**Pleurotus ostreatus Ribosomal protein L37 (PLEOSDRAFT_1066156)**

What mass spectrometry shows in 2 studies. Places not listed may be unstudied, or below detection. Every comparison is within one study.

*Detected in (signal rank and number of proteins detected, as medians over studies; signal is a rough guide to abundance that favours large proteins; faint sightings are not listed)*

cultured cells — rank 180 of 3500 (2 studies, 170 to 190)

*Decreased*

xylose only vs glucose only as carbon source, in Pleurotus ostreatus mycelium grown in submerged culture: 2.2x (n=2)
70% glucose/30% xylose vs glucose only as carbon source, in Pleurotus ostreatus mycelium grown in submerged culture: 1.7x (n=2)
30% glucose/70% xylose vs glucose only as carbon source, in Pleurotus ostreatus mycelium grown in submerged culture: 2x (n=2)